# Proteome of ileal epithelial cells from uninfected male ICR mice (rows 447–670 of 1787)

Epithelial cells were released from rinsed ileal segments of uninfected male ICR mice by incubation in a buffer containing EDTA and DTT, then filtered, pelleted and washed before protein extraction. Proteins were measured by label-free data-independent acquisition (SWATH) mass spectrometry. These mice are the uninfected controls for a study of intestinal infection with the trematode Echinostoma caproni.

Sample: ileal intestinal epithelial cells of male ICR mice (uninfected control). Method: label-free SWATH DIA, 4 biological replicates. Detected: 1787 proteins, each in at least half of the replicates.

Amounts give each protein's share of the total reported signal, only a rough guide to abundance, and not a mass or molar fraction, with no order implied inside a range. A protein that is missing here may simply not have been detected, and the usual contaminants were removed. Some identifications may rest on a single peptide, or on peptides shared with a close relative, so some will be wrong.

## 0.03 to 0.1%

| gene name | accession | protein |
| --- | --- | --- |
| Aifm1 | Q9Z0X1 | Apoptosis-inducing factor 1, mitochondrial |
| Ak3 | Q9WTP7 | GTP:AMP phosphotransferase AK3, mitochondrial |
| Anxa7 | Q07076 | Annexin A7 |
| Aoc1 | Q8JZQ5 | Diamine oxidase [copper-containing] |
| Arpc3 | Q9JM76 | Actin-related protein 2/3 complex subunit 3 |
| Atp5f1e | P56382 | ATP synthase F(1) complex subunit epsilon, mitochondrial |
| B4galnt1 | Q09200 | Beta-1,4 N-acetylgalactosaminyltransferase 1 |
| Bsg | P18572 | Basigin |
| Casp3 | P70677 | Caspase-3 |
| Cct2 | P80314 | T-complex protein 1 subunit beta |
| Cdc42 | P60766 | Cell division control protein 42 homolog |
| Cfl1 | P18760 | Cofilin-1 |
| Coro1b | Q9WUM3 | Coronin-1B |
| Ctsb | P10605 | Cathepsin B |
| Cyb5a | P56395 | Cytochrome b5 |
| Dad1 | P61804 | Dolichyl-diphosphooligosaccharide--protein glycosyltransferase subunit DAD1 |
| Ddx5 | Q61656 | Probable ATP-dependent RNA helicase DDX5 |
| Dhrs4 | Q99LB2 | Dehydrogenase/reductase SDR family member 4 |
| Dnaja1 | P63037 | DnaJ homolog subfamily A member 1 |
| Dynll1 | P63168 | Dynein light chain 1, cytoplasmic |
| Eif2s3x | Q9Z0N1 | Eukaryotic translation initiation factor 2 subunit 3, X-linked |
| Eif3i | Q9QZD9 | Eukaryotic translation initiation factor 3 subunit I |
| Fgb | Q8K0E8 | Fibrinogen beta chain |
| Glod5 | Q9D8I3 | Glyoxalase domain-containing protein 5 |
| Gmppa | Q922H4 | Mannose-1-phosphate guanylyltransferase regulatory subunit alpha |
| Hmgb1 | P63158 | High mobility group protein B1 |
| Hspa1a | Q61696 | Heat shock 70 kDa protein 1A |
| Hyou1 | Q9JKR6 | Hypoxia up-regulated protein 1 |
| Itga1 | Q3V3R4 | Integrin alpha-1 |
| Itln1 | O88310 | Intelectin-1a |
| Khk | P97328 | Ketohexokinase |
| Lgals2 | Q9CQW5 | Galectin-2 |
| Myo1d | Q5SYD0 | Unconventional myosin-Id |
| Nutf2 | P61971 | Nuclear transport factor 2 |
| Oxct1 | Q9D0K2 | Succinyl-CoA:3-ketoacid coenzyme A transferase 1, mitochondrial |
| Palld | Q9ET54 | Palladin |
| Pdia2 | D3Z6P0 | Protein disulfide-isomerase A2 |
| Pdxk | Q8K183 | Pyridoxal kinase |
| Pigr | O70570 | Polymeric immunoglobulin receptor |
| Prpf19 | Q99KP6 | Pre-mRNA-processing factor 19 |
| Psmb6 | Q60692 | Proteasome subunit beta type-6 |
| Psmd3 | P14685 | 26S proteasome non-ATPase regulatory subunit 3 |
| Psmd7 | P26516 | 26S proteasome non-ATPase regulatory subunit 7 |
| Rpl23 | P62830 | Large ribosomal subunit protein uL14 |
| Rps17 | P63276 | Small ribosomal subunit protein eS17 |
| Rps27 | Q6ZWU9 | Small ribosomal subunit protein eS27 |
| Scp2 | P32020 | Sterol carrier protein 2 |
| Sod2 | P09671 | Superoxide dismutase [Mn], mitochondrial |
| Sypl1 | O09117 | Synaptophysin-like protein 1 |
| Txndc17 | Q9CQM5 | Thioredoxin domain-containing protein 17 |
| Upf1 | Q9EPU0 | Regulator of nonsense transcripts 1 |
| Uqcr10 | Q8R1I1 | Cytochrome b-c1 complex subunit 9 |
| Vps35 | Q9EQH3 | Vacuolar protein sorting-associated protein 35 |

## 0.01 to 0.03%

| gene | protein id | protein name |
| --- | --- | --- |
| Acaa2 | Q8BWT1 | 3-ketoacyl-CoA thiolase, mitochondrial |
| Acaca | Q5SWU9 | Acetyl-CoA carboxylase 1 |
| Ace | P09470 | Angiotensin-converting enzyme |
| Acot13 | Q9CQR4 | Acyl-coenzyme A thioesterase 13 |
| Acp6 | Q8BP40 | Lysophosphatidic acid phosphatase type 6 |
| Acy1 | Q99JW2 | Aminoacylase-1 |
| Aldh16a1 | Q571I9 | Aldehyde dehydrogenase family 16 member A1 |
| Aldh18a1 | Q9Z110 | Delta-1-pyrroline-5-carboxylate synthase |
| Aldh3a2 | P47740 | Aldehyde dehydrogenase family 3 member A2 |
| Aldh4a1 | Q8CHT0 | Delta-1-pyrroline-5-carboxylate dehydrogenase, mitochondrial |
| Alox15 | P39654 | Polyunsaturated fatty acid lipoxygenase ALOX15 |
| Ang4 | Q3TMQ6 | Angiogenin-4 |
| Anxa11 | P97384 | Annexin A11 |
| Ap1g1 | P22892 | AP-1 complex subunit gamma-1 |
| Ap2a2 | P17427 | AP-2 complex subunit alpha-2 |
| Ap2b1 | Q9DBG3 | AP-2 complex subunit beta |
| Apex1 | P28352 | DNA repair nuclease/redox regulator APEX1 |
| Arcn1 | Q5XJY5 | Coatomer subunit delta |
| Arf3 | P61205 | ADP-ribosylation factor 3 |
| Arf4 | P61750 | ADP-ribosylation factor 4 |
| Arpc5 | Q9CPW4 | Actin-related protein 2/3 complex subunit 5 |
| Blmh | Q8R016 | Bleomycin hydrolase |
| Bub3 | Q9WVA3 | Mitotic checkpoint protein BUB3 |
| Caprin1 | Q60865 | Caprin-1 |
| Casp7 | P97864 | Caspase-7 |
| Cct4 | P80315 | T-complex protein 1 subunit delta |
| Cct6a | P80317 | T-complex protein 1 subunit zeta |
| Cdhr2 | E9Q7P9 | Cadherin-related family member 2 |
| Ces1c | P23953 | Carboxylesterase 1C |
| Chdh | Q8BJ64 | Choline dehydrogenase, mitochondrial |
| Cluh | Q5SW19 | Clustered mitochondria protein homolog |
| Cnbp | P53996 | CCHC-type zinc finger nucleic acid binding protein |
| Cope | O89079 | Coatomer subunit epsilon |
| Cox5a | P12787 | Cytochrome c oxidase subunit 5A, mitochondrial |
| Cox6b1 | P56391 | Cytochrome c oxidase subunit 6B1 |
| Cpa1 | Q7TPZ8 | Carboxypeptidase A1 |
| Cyp3a13 | Q64464 | Cytochrome P450 3A13 |
| Dars1 | Q922B2 | Aspartate--tRNA ligase, cytoplasmic |
| Ddost | O54734 | Dolichyl-diphosphooligosaccharide--protein glycosyltransferase 48 kDa subunit |
| Ddx3x | Q62167 | ATP-dependent RNA helicase DDX3X |
| Dmbt1 | Q60997 | Scavenger receptor cysteine-rich domain-containing protein DMBT1 |
| Dpysl2 | O08553 | Dihydropyrimidinase-related protein 2 |
| Dsp | E9Q557 | Desmoplakin |
| Ech1 | O35459 | Delta(3,5)-Delta(2,4)-dienoyl-CoA isomerase, mitochondrial |
| Echs1 | Q8BH95 | Enoyl-CoA hydratase, mitochondrial |
| Eftud2 | O08810 | 116 kDa U5 small nuclear ribonucleoprotein component |
| Eif2s1 | Q6ZWX6 | Eukaryotic translation initiation factor 2 subunit 1 |
| Eif6 | O55135 | Eukaryotic translation initiation factor 6 |
| Eprs1 | Q8CGC7 | Bifunctional glutamate/proline--tRNA ligase |
| Esyt1 | Q3U7R1 | Extended synaptotagmin-1 |
| Etf1 | Q8BWY3 | Eukaryotic peptide chain release factor subunit 1 |
| Etfa | Q99LC5 | Electron transfer flavoprotein subunit alpha, mitochondrial |
| Farsb | Q9WUA2 | Phenylalanine--tRNA ligase beta subunit |
| Fermt2 | Q8CIB5 | Fermitin family homolog 2 |
| Fga | E9PV24 | Fibrinogen alpha chain |
| Fgg | Q8VCM7 | Fibrinogen gamma chain |
| Fkbp1a | P26883 | Peptidyl-prolyl cis-trans isomerase FKBP1A |
| Ftl1 | P29391 | Ferritin light chain 1 |
| G6pdx | Q00612 | Glucose-6-phosphate 1-dehydrogenase X |
| Galm | Q8K157 | Galactose mutarotase |
| Gdi1 | P50396 | Rab GDP dissociation inhibitor alpha |
| Gfus | P23591 | GDP-L-fucose synthase |
| Gnb1 | P62874 | Guanine nucleotide-binding protein G(I)/G(S)/G(T) subunit beta-1 |
| Grhpr | Q91Z53 | Glyoxylate reductase/hydroxypyruvate reductase |
| Grpel1 | Q99LP6 | GrpE protein homolog 1, mitochondrial |
| Gsta1 | P13745 | Glutathione S-transferase A1 |
| H2-K1 | P14428 | H-2 class I histocompatibility antigen, K-Q alpha chain |
| Hadha | Q8BMS1 | Trifunctional enzyme subunit alpha, mitochondrial |
| Hadhb | Q99JY0 | Trifunctional enzyme subunit beta, mitochondrial |
| Hdlbp | Q8VDJ3 | Vigilin |
| Hnrnpa1 | P49312 | Heterogeneous nuclear ribonucleoprotein A1 |
| Hnrnpab | Q99020 | Heterogeneous nuclear ribonucleoprotein A/B |
| Hsd17b11 | Q9EQ06 | Estradiol 17-beta-dehydrogenase 11 |
| Hsd17b12 | O70503 | Very-long-chain 3-oxoacyl-CoA reductase |
| Hspa2 | P17156 | Heat shock-related 70 kDa protein 2 |
| Hspd1 | P63038 | 60 kDa heat shock protein, mitochondrial |
| Hyi | Q8R1F5 | Putative hydroxypyruvate isomerase |
| Idh3a | Q9D6R2 | Isocitrate dehydrogenase [NAD] subunit alpha, mitochondrial |
| Immt | Q8CAQ8 | MICOS complex subunit Mic60 |
| Impa1 | O55023 | Inositol monophosphatase 1 |
| Itga6 | Q61739 | Integrin alpha-6 |
| Jup | Q02257 | Junction plakoglobin |
| Klk1 | P15947 | Kallikrein-1 |
| Kng1 | O08677 | Kininogen-1 |
| Lamp1 | P11438 | Lysosome-associated membrane glycoprotein 1 |
| Lctl | Q8K1F9 | Lactase-like protein |
| Lman2 | Q9DBH5 | Vesicular integral-membrane protein VIP36 |
| Lmnb1 | P14733 | Lamin-B1 |
| Mcam | Q8R2Y2 | Cell surface glycoprotein MUC18 |
| Mtatp8 | P03930 | ATP synthase F(0) complex subunit 8 |
| Mthfd1 | Q922D8 | C-1-tetrahydrofolate synthase, cytoplasmic |
| Naca | P70670 | Nascent polypeptide-associated complex subunit alpha, muscle-specific form |
| Naprt | Q8CC86 | Nicotinate phosphoribosyltransferase |
| Ndufa13 | Q9ERS2 | NADH dehydrogenase [ubiquinone] 1 alpha subcomplex subunit 13 |
| Nherf1 | P70441 | Na(+)/H(+) exchange regulatory cofactor NHE-RF1 |
| Npc1l1 | Q6T3U4 | NPC1-like intracellular cholesterol transporter 1 |
| Ola1 | Q9CZ30 | Obg-like ATPase 1 |
| Pacsin2 | Q9WVE8 | Protein kinase C and casein kinase substrate in neurons protein 2 |
| Parva | Q9EPC1 | Alpha-parvin |
| Pdcd6 | P12815 | Programmed cell death protein 6 |
| Pfkp | Q9WUA3 | ATP-dependent 6-phosphofructokinase, platelet type |
| Pklr | P53657 | Pyruvate kinase PKLR |
| Plxnb2 | B2RXS4 | Plexin-B2 |
| Ppp1cb | P62141 | Serine/threonine-protein phosphatase PP1-beta catalytic subunit |
| Prkar2a | P12367 | cAMP-dependent protein kinase type II-alpha regulatory subunit |
| Psmb8 | P28063 | Proteasome subunit beta type-8 |
| Psmd1 | Q3TXS7 | 26S proteasome non-ATPase regulatory subunit 1 |
| Psmd12 | Q9D8W5 | 26S proteasome non-ATPase regulatory subunit 12 |
| Psmd6 | Q99JI4 | 26S proteasome non-ATPase regulatory subunit 6 |
| Psmd8 | Q9CX56 | 26S proteasome non-ATPase regulatory subunit 8 |
| Ptgr2 | Q8VDQ1 | Prostaglandin reductase 2 |
| Ptgs1 | P22437 | Prostaglandin G/H synthase 1 |
| Pycard | Q9EPB4 | Apoptosis-associated speck-like protein containing a CARD |
| Pycr3 | Q9DCC4 | Pyrroline-5-carboxylate reductase 3 |
| Qars1 | Q8BML9 | Glutamine--tRNA ligase |
| Raly | Q64012 | RNA-binding protein Raly |
| Rars1 | Q9D0I9 | Arginine--tRNA ligase, cytoplasmic |
| Rcc2 | Q8BK67 | Protein RCC2 |
| Rhoa | Q9QUI0 | Transforming protein RhoA |
| Rnh1 | Q91VI7 | Ribonuclease inhibitor |
| Rnpep | Q8VCT3 | Aminopeptidase B |
| Rpia | P47968 | Ribose-5-phosphate isomerase |
| Rpl10a | P53026 | Large ribosomal subunit protein uL1 |
| Rpl12 | P35979 | Large ribosomal subunit protein uL11 |
| Rpl13 | P47963 | Large ribosomal subunit protein eL13 |
| Rpl17 | Q9CPR4 | Large ribosomal subunit protein uL22 |
| Rpl28 | P41105 | Large ribosomal subunit protein eL28 |
| Rpl32 | P62911 | Large ribosomal subunit protein eL32 |
| Rpl34 | Q9D1R9 | Large ribosomal subunit protein eL34 |
| Rpl36a | P83882 | Large ribosomal subunit protein eL42 |
| Rpl37a | P61514 | Large ribosomal subunit protein eL43 |
| Rpl9 | P51410 | Large ribosomal subunit protein uL6 |
| Rpn2 | Q9DBG6 | Dolichyl-diphosphooligosaccharide--protein glycosyltransferase subunit 2 |
| Rps13 | P62301 | Small ribosomal subunit protein uS15 |
| Rps19 | Q9CZX8 | Small ribosomal subunit protein eS19 |
| Rps21 | Q9CQR2 | Small ribosomal subunit protein eS21 |
| Rps25 | P62852 | Small ribosomal subunit protein eS25 |
| Rps26 | P62855 | Small ribosomal subunit protein eS26 |
| Rrbp1 | Q99PL5 | Ribosome-binding protein 1 |
| Rsu1 | Q01730 | Ras suppressor protein 1 |
| Sar1b | Q9CQC9 | Small COPII coat GTPase SAR1B |
| Scin | Q60604 | Scinderin |
| Scpep1 | Q920A5 | Retinoid-inducible serine carboxypeptidase |
| Sdhc | Q9CZB0 | Succinate dehydrogenase cytochrome b560 subunit, mitochondrial |
| Sec31a | Q3UPL0 | Protein transport protein Sec31A |
| Septin7 | O55131 | Septin-7 |
| Sfpq | Q8VIJ6 | Splicing factor, proline- and glutamine-rich |
| Sh3bgrl3 | Q91VW3 | SH3 domain-binding glutamic acid-rich-like protein 3 |
| Shmt1 | P50431 | Serine hydroxymethyltransferase, cytosolic |
| Slc27a4 | Q91VE0 | Long-chain fatty acid transport protein 4 |
| Snrpa | Q62189 | U1 small nuclear ribonucleoprotein A |
| Snrpd1 | P62315 | Small nuclear ribonucleoprotein Sm D1 |
| Snrpe | P62305 | Small nuclear ribonucleoprotein E |
| Ssb | P32067 | Lupus La protein homolog |
| Ssr4 | Q62186 | Translocon-associated protein subunit delta |
| Stip1 | Q60864 | Stress-induced-phosphoprotein 1 |
| Sucla2 | Q9Z2I9 | Succinate--CoA ligase [ADP-forming] subunit beta, mitochondrial |
| Syngr2 | O55101 | Synaptogyrin-2 |
| Tardbp | Q921F2 | TAR DNA-binding protein 43 |
| Tgfbi | P82198 | Transforming growth factor-beta-induced protein ig-h3 |
| Tm9sf2 | P58021 | Transmembrane 9 superfamily member 2 |
| Tm9sf3 | Q9ET30 | Transmembrane 9 superfamily member 3 |
| Tmed10 | Q9D1D4 | Transmembrane emp24 domain-containing protein 10 |
| Tmem33 | Q9CR67 | Transmembrane protein 33 |
| Tsn | Q62348 | Translin |
| Twf1 | Q91YR1 | Twinfilin-1 |
| Ube2i | P63280 | SUMO-conjugating enzyme UBC9 |
| Ube2m | P61082 | NEDD8-conjugating enzyme Ubc12 |
| Ugdh | O70475 | UDP-glucose 6-dehydrogenase |
| Ugp2 | Q91ZJ5 | UTP--glucose-1-phosphate uridylyltransferase |
| Vars1 | Q9Z1Q9 | Valine--tRNA ligase |